== tradd, Tumor necrosis factor receptor type 1-associated DEATH domain protein, Danio rerio [Q9I9N5] ==

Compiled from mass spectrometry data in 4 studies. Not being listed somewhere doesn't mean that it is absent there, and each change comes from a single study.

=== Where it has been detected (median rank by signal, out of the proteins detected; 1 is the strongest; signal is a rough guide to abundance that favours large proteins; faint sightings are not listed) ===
  ventricle: #860 of 5000 (1 study)
  embryo: #960 of 3800 (1 study)
  atrium: #1500 of 5300 (1 study)
  retina: #860 of 1300 (1 study)
  larval trunk: #3800 of 6800 (1 study)